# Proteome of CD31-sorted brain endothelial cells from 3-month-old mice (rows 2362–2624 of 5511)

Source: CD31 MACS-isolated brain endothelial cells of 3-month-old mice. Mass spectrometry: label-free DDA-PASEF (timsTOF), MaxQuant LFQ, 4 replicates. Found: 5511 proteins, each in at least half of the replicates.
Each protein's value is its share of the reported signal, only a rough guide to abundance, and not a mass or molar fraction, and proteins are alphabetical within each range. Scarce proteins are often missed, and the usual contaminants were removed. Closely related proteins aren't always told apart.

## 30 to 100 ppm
Alanyl-tRNA editing protein Aarsd1 (Aarsd1); Long-chain-fatty-acid--CoA ligase 4 (Acsl4); Acyl-CoA synthetase short-chain family member 3, mitochondrial (Acss3); Hydroxyacid-oxoacid transhydrogenase, mitochondrial (Adhfe1); ADP-ribosylhydrolase ARH3 (Adprs); Protein argonaute-2 (Ago2); Alkyldihydroxyacetonephosphate synthase, peroxisomal (Agps); Aminoacyl tRNA synthase complex-interacting multifunctional protein 2 (Aimp2); A-kinase anchor protein 8 (Akap8); Aminomethyltransferase, mitochondrial (Amt); Ankyrin repeat and SAM domain-containing protein 1A (Anks1a); AP-1 complex subunit sigma-1A (Ap1s1); AP-3 complex subunit beta-1 (Ap3b1); AP-3 complex subunit delta-1 (Ap3d1); ADP-ribosylation factor GTPase-activating protein 1 (Arfgap1); Rho guanine nucleotide exchange factor 15 (Arhgef15); Arpin (Arpin); Beta-arrestin-1 (Arrb1); Set1/Ash2 histone methyltransferase complex subunit ASH2 (Ash2l); Argininosuccinate lyase (Asl); Calcium-transporting ATPase type 2C member 1 (Atp2c1); Renin receptor (Atp6ap2).
Ataxin-2-like protein (Atxn2l); 2-oxoisovalerate dehydrogenase subunit beta, mitochondrial (Bckdhb); Bcl-2-like protein 1 (Bcl2l1); BolA-like protein 1 (Bola1); BRO1 domain-containing protein BROX (Brox); Carbonic anhydrase 12 (Ca12); Carbonic anhydrase 14 (Ca14); Carbonic anhydrase 5B, mitochondrial (Ca5b); Calcitonin gene-related peptide type 1 receptor (Calcrl); Calmodulin-like protein 4 (Calml4); Calpain-1 catalytic subunit (Capn1); Caskin-2 (Caskin2); E3 ubiquitin-protein ligase CBL (Cbl); CD82 antigen (Cd82); Cyclin-dependent kinase inhibitor 1B (Cdkn1b); Centrin-2 (Cetn2); Charged multivesicular body protein 6 (Chmp6); Cysteine and histidine-rich domain-containing protein 1 (Chordc1); Chloride channel CLIC-like protein 1 (Clcc1); Clusterin (Clu); CCR4-NOT transcription complex subunit 1 (Cnot1); Bifunctional coenzyme A synthase (Coasy).
COP9 signalosome complex subunit 6 (Cops6); Carboxypeptidase E (Cpe); Cleavage and polyadenylation specificity factor subunit 2 (Cpsf2); Cleavage and polyadenylation specificity factor subunit 3 (Cpsf3); Protein disulfide isomerase Creld1 (Creld1); Cold shock domain-containing protein E1 (Csde1); Cleavage stimulation factor subunit 3 (Cstf3); Beta-catenin-like protein 1 (Ctnnbl1); Cullin-5 (Cul5); Lanosterol 14-alpha demethylase (Cyp51a1); DCN1-like protein 1 (Dcun1d1); Protein DDI1 homolog 2 (Ddi2); DDRGK domain-containing protein 1 (Ddrgk1); ATP-dependent RNA helicase DDX3Y (Ddx3y); ATP-dependent RNA helicase DDX42 (Ddx42); Dehydrogenase/reductase SDR family member 4 (Dhrs4); Dehydrogenase/reductase SDR family member 7B (Dhrs7b); Dynein axonemal heavy chain 5 (Dnah5); DnaJ homolog subfamily A member 3, mitochondrial (Dnaja3); DnaJ homolog subfamily C member 8 (Dnajc8); Dipeptidyl peptidase 4 (Dpp4); Protein Dr1 (Dr1).
Dystonin (Dst); tRNA-dihydrouridine(47) synthase [NAD(P)(+)]-like (Dus3l); Endothelial differentiation-related factor 1 (Edf1); EF-hand domain-containing protein D2 (Efhd2); Eukaryotic translation initiation factor 5 (Eif5); Echinoderm microtubule-associated protein-like 4 (Eml4); Endonuclease G, mitochondrial (Endog); Transcription and mRNA export factor ENY2 (Eny2); Bifunctional epoxide hydrolase 2 (Ephx2); ELKS/Rab6-interacting/CAST family member 1 (Erc1); Exocyst complex component 5 (Exoc5); Exostosin-like 3 (Extl3); Protein FAM136A (Fam136a); Fatty acid synthase (Fasn); F-box only protein 22 (Fbxo22); Farnesyl pyrophosphate synthase (Fdps); Pre-mRNA 3'-end-processing factor FIP1 (Fip1l1); FK506-binding protein 15 (Fkbp15); Peptidyl-prolyl cis-trans isomerase FKBP9 (Fkbp9); Formin-like protein 2 (Fmnl2); Ketosamine-3-kinase (Fn3krp); RNA-binding protein FXR1 (Fxr1).
FYVE and coiled-coil domain-containing protein 1 (Fyco1); Glucose-6-phosphatase 3 (G6pc3); Polypeptide N-acetylgalactosaminyltransferase 1 (Galnt1); Golgi-specific brefeldin A-resistance guanine nucleotide exchange factor 1 (Gbf1); Elongation factor G, mitochondrial (Gfm1); GDP-L-fucose synthase (Gfus); ADP-ribosylation factor-binding protein GGA1 (Gga1); Glutathione hydrolase 1 proenzyme (Ggt1); Glucose-induced degradation protein 8 homolog (Gid8); PDZ domain-containing protein GIPC3 (Gipc3); ARF GTPase-activating protein GIT2 (Git2); Golgin subfamily A member 2 (Golga2); Golgin subfamily A member 5 (Golga5); Protein GOLM2 (Golm2); Golgi SNAP receptor complex member 1 (Gosr1); Glycerol-3-phosphate dehydrogenase [NAD(+)], cytoplasmic (Gpd1); Glutathione peroxidase 7 (Gpx7); Protein C10 (Grcc10); Glutathione synthetase (Gss); Glutathione S-transferase theta-3 (Gstt3); GTP-binding protein 1 (Gtpbp1); H2B.U histone 2 (H2bu2/H2bc26/H2bc21).
Histone deacetylase 2 (Hdac2); 3'-5' exoribonuclease HELZ2 (Helz2); Probable E3 ubiquitin-protein ligase HERC4 (Herc4); Hepatocyte growth factor-regulated tyrosine kinase substrate (Hgs); HIG1 domain family member 1A, mitochondrial (Higd1a); Huntingtin-interacting protein 1-related protein (Hip1r); Signal peptide peptidase (Hm13); Iron-sulfur cluster co-chaperone protein HscB (Hscb); 11-beta-hydroxysteroid dehydrogenase 1 (Hsd11b1); Inactive hydroxysteroid dehydrogenase-like protein 1 (Hsdl1); Immunity-related GTPase family M protein 3 (Igtp); Importin-9 (Ipo9); Interferon regulatory factor 2-binding protein 2 (Irf2bp2); Iron-sulfur cluster assembly 2 homolog, mitochondrial (Isca2); Integrin alpha-5 (Itga5); Integral membrane protein 2C (Itm2c); Inositol 1,4,5-trisphosphate-gated calcium channel ITPR2 (Itpr2); Intersectin-2 (Itsn2); KN motif and ankyrin repeat domain-containing protein 4 (Kank4); Importin subunit alpha-5 (Kpna1); GTPase KRas (Kras); LanC-like protein 2 (Lancl2).
Inner nuclear membrane protein Man1 (Lemd3); Hormone-sensitive lipase (Lipe); Lipopolysaccharide-responsive and beige-like anchor protein (Lrba); Leucine-rich repeat-containing protein 47 (Lrrc47); U6 snRNA-associated Sm-like protein LSm7 (Lsm7); Tyrosine-protein kinase Lyn (Lyn); Methionine adenosyltransferase 2 subunit beta (Mat2b); Muscleblind-like protein 1 (Mbnl1); Guanine nucleotide exchange factor DBS (Mcf2l); Calcium uniporter protein, mitochondrial (Mcu); Monoglyceride lipase (Mgll); Membrane protein MLC1 (Mlc1); Mitochondrial inner membrane protein Mpv17 (Mpv17); Large ribosomal subunit protein uL13m (Mrpl13); Large ribosomal subunit protein uL23m (Mrpl23); Small ribosomal subunit protein uS9m (Mrps9); DNA mismatch repair protein Msh2 (Msh2); NEDD8-activating enzyme E1 regulatory subunit (Nae1); Nicastrin (Ncstn); NADH dehydrogenase [ubiquinone] 1 alpha subcomplex subunit 4-like 2 (Ndufa4l2); Neudesin (Nenf); Nuclear factor 1 B-type (Nfib).
NPC intracellular cholesterol transporter 1 (Npc1); Nardilysin (Nrdc); Nuclear pore complex protein Nup107 (Nup107); Nuclear pore complex protein Nup160 (Nup160); Nuclear pore complex protein Nup88 (Nup88); Nuclear RNA export factor 1 (Nxf1); 2'-5'-oligoadenylate synthase 1A (Oas1a); Opioid growth factor receptor (Ogfr); Oligodendrocyte-myelin glycoprotein (Omg); Oxysterol-binding protein 1 (Osbp); Protein kinase C and casein kinase II substrate protein 3 (Pacsin3); RNA polymerase II-associated factor 1 homolog (Paf1); Paladin (Pald1); Palladin (Palld); Poly [ADP-ribose] polymerase 1 (Parp1); Protein PBDC1 (Pbdc1); Pterin-4-alpha-carbinolamine dehydratase 2 (Pcbd2); Prenylcysteine oxidase 1-like (Pcyox1l); PDZ and LIM domain protein 3 (Pdlim3); Peflin (Pef1); Peroxisomal biogenesis factor 19 (Pex19); Type 1 phosphatidylinositol 4,5-bisphosphate 4-phosphatase (Pip4p1).
Procollagen-lysine,2-oxoglutarate 5-dioxygenase 1 (Plod1); Patatin-like phospholipase domain-containing protein 6 (Pnpla6); Polyribonucleotide nucleotidyltransferase 1, mitochondrial (Pnpt1); Protein O-glucosyltransferase 3 (Poglut3); DNA polymerase delta catalytic subunit (Pold1); Ppfia1 protein (Ppfia1); Peptidyl-prolyl cis-trans isomerase G (Ppig); Protein phosphatase 1A (Ppm1a); Protein phosphatase 1 regulatory subunit 14A (Ppp1r14a); 5'-AMP-activated protein kinase catalytic subunit alpha-1 (Prkaa1); Protein arginine N-methyltransferase 1 (Prmt1); Pre-mRNA-splicing factor 38B (Prpf38b); U4/U6 small nuclear ribonucleoprotein Prp4 (Prpf4); Ribose-phosphate pyrophosphokinase 1 (Prps1); Ribose-phosphate pyrophosphokinase 2 (Prps2); Protein PRRC1 (Prrc1); Protein PRRC2C (Prrc2c); Tyrosine-protein phosphatase non-receptor type 12 (Ptpn12); Parvalbumin alpha (Pvalb); Ester hydrolase C11orf54 homolog (Q91V76); Uncharacterized protein C11orf98 homolog (Q9D937); Rab11 family-interacting protein 1 (Rab11fip1).
Rab11 family-interacting protein 5 (Rab11fip5); Ras-related protein Rab-22A (Rab22a); Ras-related protein Rab-6A (Rab6a); mRNA export factor (Rae1); Ankycorbin (Rai14); Rap guanine nucleotide exchange factor 3 (Rapgef3); Reticulocalbin-1 (Rcn1); Regulator of G-protein signaling 10 (Rgs10); Regulator of G-protein signaling 12 (Rgs12); Mitochondrial Rho GTPase 2 (Rhot2); Ribonuclease T2-B (Rnaset2b/Rnaset2a); Rho-associated protein kinase 1 (Rock1); Rho-associated protein kinase 2 (Rock2); Large ribosomal subunit protein eL28 (Rpl28); Ribosomal protein S6 kinase alpha-3 (Rps6ka3); Protein S100-A16 (S100a16); Succinate dehydrogenase [ubiquinone] cytochrome b small subunit, mitochondrial (Sdhd); Protein transport protein Sec16A (Sec16a); Semaphorin-7A (Sema7a); SH3 domain-binding glutamic acid-rich-like protein 2 (Sh3bgrl2); Solute carrier family 12 member 4 (Slc12a4); Thiamine transporter 2 (Slc19a3).
Excitatory amino acid transporter 3 (Slc1a1); Sodium-dependent phosphate transporter 2 (Slc20a2); Mitochondrial adenyl nucleotide antiporter SLC25A23 (Slc25a23); Sodium bicarbonate cotransporter 3 (Slc4a7); Small acidic protein (Smap); SWI/SNF-related matrix-associated actin-dependent regulator of chromatin subfamily E member 1 (Smarce1); SNW domain-containing protein 1 (Snw1); Spastin (Spast); Serine palmitoyltransferase 1 (Sptlc1); Signal recognition particle 9 kDa protein (Srp9); Serine/arginine-rich splicing factor 6 (Srsf6); Serine/threonine-protein kinase 24 (Stk24); Serine/threonine-protein kinase 38 (Stk38); Syntaxin-3 (Stx3); Synapse-associated protein 1 (Syap1); Symplekin (Sympk); Transgelin-3 (Tagln3); Tubulin-folding cofactor B (Tbcb); Tubulin-specific chaperone D (Tbcd); Tubulin-specific chaperone cofactor E-like protein (Tbcel); Treacle protein (Tcof1); Thimet oligopeptidase (Thop1).
Mitochondrial import inner membrane translocase subunit Tim9 (Timm9); Tubulointerstitial nephritis antigen-like (Tinagl1); Transmembrane and coiled-coil domains protein 2 (Tmcc2); Transmembrane emp24 domain-containing protein 3 (Tmed3); Protein O-mannosyl-transferase TMTC3 (Tmtc3); Target of Myb1 membrane trafficking protein (Tom1); Mitochondrial import receptor subunit TOM34 (Tomm34); Thiamine pyrophosphokinase 1 (Tpk1); Trafficking protein particle complex subunit 1 (Trappc1); Tumor susceptibility gene 101 protein (Tsg101); Tetraspanin-5 (Tspan5); Tetraspanin-7 (Tspan7); Tetratricopeptide repeat protein 38 (Ttc38); E3 ubiquitin-protein ligase UBR4 (Ubr4); RING finger protein unkempt homolog (Unk); Vacuolar protein sorting-associated protein 37B (Vps37b); Vacuolar protein sorting-associated protein 37C (Vps37c); WASH complex subunit 4 (Washc4); WD repeat-containing protein 82 (Wdr82); Protein YIPF4 (Yipf4); Centromere/kinetochore protein zw10 homolog (Zw10).